== Myosin binding protein C2 (Mybpc2), Rattus norvegicus ==

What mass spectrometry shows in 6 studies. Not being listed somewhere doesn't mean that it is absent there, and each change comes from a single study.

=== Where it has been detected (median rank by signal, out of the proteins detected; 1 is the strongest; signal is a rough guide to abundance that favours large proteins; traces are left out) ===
* skeletal muscle | #47 of 3400 (1 study)
* tibialis anterior muscle | #21 of 640 (1 study)
* plantaris muscle | #32 of 1100 (1 study)
* biotube graft | #270 of 1600 (1 study)
* cerebrospinal fluid | #360 of 990 (1 study)
* cochlea | #580 of 2000 (1 study)
* kidney | #2700 of 5100 (1 study)

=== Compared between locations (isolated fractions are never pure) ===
* leg muscle vs kidney [Rattus norvegicus]: 57x higher (n=4)